**COP9 signalosome complex subunit 5a (CSN5A) in Arabidopsis thaliana [Q8LAZ7]**

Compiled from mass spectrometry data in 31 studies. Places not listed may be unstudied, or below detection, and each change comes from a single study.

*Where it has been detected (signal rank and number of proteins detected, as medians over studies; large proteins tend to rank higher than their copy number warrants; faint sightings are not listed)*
- mature pollen | rank 340 of 3700 (1 study)
- cell suspension culture | rank 620 of 4800 (1 study)
- embryo | rank 500 of 1900 (1 study)
- seedling | rank 1600 of 5600 (8 studies, middle half 1500 to 2100)
- shoot | rank 1800 of 6000 (3 studies, 1500 to 2400)
- rosette | rank 1900 of 4600 (2 studies, 1900 to 2000)
- cultured cells | rank 1700 of 3500 (3 studies, 1100 to 2400)
- root | rank 2500 of 6600 (5 studies, 1500 to 4800)
- whole plant | rank 2100 of 4600 (4 studies, 1900 to 4800)
- leaf epidermis (Arabidopsis thaliana with Fusarium graminearum) | rank 2000 of 3600 (1 study)
- leaf | rank 1800 of 2800 (1 study)
- seed | rank 3300 of 7800 (1 study)
- leaf epidermis | rank 2400 of 3700 (1 study)

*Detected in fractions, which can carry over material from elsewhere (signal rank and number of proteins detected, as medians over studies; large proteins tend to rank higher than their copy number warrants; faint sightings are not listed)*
- cell suspension culture, soluble fraction | rank 410 of 6000 (1 study)

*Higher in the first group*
- lincomycin vs untreated, in Col-0 [6-day-old Arabidopsis thaliana Col-0 seedlings]: 3× (n=3)
- lincomycin vs untreated, in gun1-102 mutant [6-day-old Arabidopsis thaliana gun1-102 mutant seedlings]: 2.5× (n=3)

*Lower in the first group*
- imbibed (48 h) vs after-ripened seeds, monosomal fraction [seeds of Arabidopsis thaliana accession Cvi-0]: 4.1× (n=3)

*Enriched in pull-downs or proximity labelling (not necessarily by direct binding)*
- 3HA-FBW2 pull-down vs Col-0 control [anti-HA immunoprecipitates from Arabidopsis thaliana seedlings]: quantified only in FBW2 bait (n=4)
- 3HA-FBW2 pull-down in ago1-27 mutant vs Col-0 control [anti-HA immunoprecipitates from Arabidopsis thaliana seedlings]: quantified only in FBW2 in ago1-27 (n=4)